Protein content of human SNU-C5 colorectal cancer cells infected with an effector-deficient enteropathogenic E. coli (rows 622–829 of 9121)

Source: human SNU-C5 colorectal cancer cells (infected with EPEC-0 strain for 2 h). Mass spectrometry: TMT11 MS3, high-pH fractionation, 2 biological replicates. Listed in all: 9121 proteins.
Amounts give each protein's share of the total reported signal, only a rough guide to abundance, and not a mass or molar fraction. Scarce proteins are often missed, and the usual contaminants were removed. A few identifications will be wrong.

* MISP  0.037%
* RIF1  0.037%
* TNS4  0.037%
* TOMM70  0.037%
* GSR  0.037%
* CCAR1  0.037%
* PARK7  0.037%
* PES1  0.037%
* TMPO  0.037%
* BZW2  0.037%
* CACYBP  0.037%
* FUBP1  0.037%
* RPL8  0.037%
* VBP1  0.037%
* TXNRD1  0.037%
* RRP12  0.036%
* ATXN2L  0.036%
* TXNDC5  0.036%
* MYH14  0.036%
* AGPS  0.036%
* PFKFB2  0.036%
* FUBP3  0.036%
* KIF2C  0.036%
* PSMD13  0.036%
* SUCLG2  0.036%
* TOP2B  0.036%
* PRMT1  0.036%
* MAT2A  0.036%
* ACSL4  0.036%
* RPS11  0.036%
* CEP170  0.036%
* PSMA3  0.036%
* PTPN11  0.036%
* CD44  0.036%
* ALDH7A1  0.036%
* DNM2  0.036%
* PABPC4  0.036%
* CYCS  0.036%
* PHB2  0.036%
* GDI1  0.036%
* HELLS  0.035%
* PPA2  0.035%
* UNC13D  0.035%
* SART1  0.035%
* ADH5  0.035%
* NDUFS1  0.035%
* SUN1  0.035%
* UBA2  0.035%
* SUGT1  0.035%
* GLUD1  0.035%
* NRDC  0.035%
* COX4I1  0.035%
* CYB5R3  0.035%
* TPD52L2  0.035%
* ESYT1  0.035%
* FHL2  0.035%
* CEBPZ  0.035%
* NUP50  0.035%
* RALY  0.035%
* PSMA7  0.035%
* PLAA  0.035%
* ACAT1  0.035%
* NOC3L  0.035%
* ANO1  0.035%
* WBP11  0.035%
* TOMM34  0.035%
* TRIM25  0.035%
* TMOD3  0.034%
* HNRNPC  0.034%
* ARPC2  0.034%
* PSME3  0.034%
* CSNK2A1  0.034%
* STAU1  0.034%
* AP3B1  0.034%
* CENPF  0.034%
* SOD1  0.034%
* BOP1  0.034%
* GMDS  0.034%
* RPS8  0.034%
* MYO1B  0.034%
* APEX1  0.034%
* GLG1  0.034%
* gapA from Escherichia coli  0.034%
* RPL29  0.034%
* NT5DC1  0.034%
* RBM12  0.034%
* DDX6  0.034%
* NSDHL  0.034%
* COPS4  0.034%
* IPO9  0.034%
* EIF4A3  0.034%
* PXN  0.034%
* DEK  0.034%
* AIFM1  0.033%
* TIMM44  0.033%
* TFAM  0.033%
* SHMT2  0.033%
* DPP3  0.033%
* DBN1  0.033%
* OXCT1  0.033%
* PFKM  0.033%
* OGT  0.033%
* POR  0.033%
* ZC3H15  0.033%
* MYO18A  0.033%
* DOCK9  0.033%
* ATP5F1C  0.033%
* RPS5  0.033%
* GSS  0.033%
* DDX23  0.033%
* CHD1  0.033%
* FUS  0.033%
* UGDH  0.033%
* CUL4A  0.033%
* CDC37  0.033%
* EIF3G  0.033%
* RCC1  0.033%
* MCMBP  0.033%
* MSH2  0.032%
* NUP188  0.032%
* CUL4B  0.032%
* NEMF  0.032%
* TRIP12  0.032%
* AP3D1  0.032%
* UTP4  0.032%
* PUM3  0.032%
* FAM83H  0.032%
* AP2A1  0.032%
* PACSIN2  0.032%
* PAK2  0.032%
* ITGA2  0.032%
* LUC7L3  0.032%
* YLPM1  0.032%
* PTBP1  0.032%
* NHERF1  0.032%
* SRP9  0.032%
* PITRM1  0.032%
* RPL38  0.032%
* DDX47  0.032%
* TFIP11  0.032%
* RNH1  0.032%
* ESF1  0.032%
* SFN  0.032%
* UQCRC2  0.032%
* DOCK7  0.032%
* ERC1  0.031%
* NUCB1  0.031%
* FEN1  0.031%
* HNRNPA3  0.031%
* LGALS1  0.031%
* TBL3  0.031%
* RPL24  0.031%
* HARS1  0.031%
* CUL1  0.031%
* MTA2  0.031%
* DHX36  0.031%
* NUP210  0.031%
* CDC42  0.031%
* GLS  0.031%
* NOL11  0.031%
* NCAPG  0.031%
* PUS7  0.031%
* ZC3H14  0.031%
* DDX39B  0.031%
* HNRNPAB  0.031%
* TRRAP  0.031%
* ATAD2  0.03%
* SEC24C  0.03%
* SAE1  0.03%
* LAMA3  0.03%
* CRYBG1  0.03%
* PYGL  0.03%
* RPL32  0.03%
* MYL6  0.03%
* ARHGAP18  0.03%
* PDLIM7  0.03%
* FERMT1  0.03%
* SNRNP70  0.03%
* RPL11  0.03%
* ROCK1  0.03%
* RPS7  0.03%
* MOV10  0.03%
* PDAP1  0.03%
* TSG101  0.03%
* NUP107  0.03%
* EPPK1  0.03%
* ZNF622  0.03%
* PSPC1  0.03%
* OGA  0.03%
* UBE2M  0.03%
* PLXNB2  0.03%
* TUBB  0.03%
* SART3  0.03%
* GRPEL1  0.03%
* ATP6V1C1  0.03%
* NAP1L4  0.03%
* UQCRC1  0.03%
* PDLIM1  0.03%
* PRPF4  0.03%
* PPID  0.03%
* POP1  0.03%
* WDHD1  0.03%
* RANBP1  0.03%
* HGS  0.03%
* TXNL1  0.03%
* RRM2  0.029%
* PDIA6  0.029%
* MAPRE1  0.029%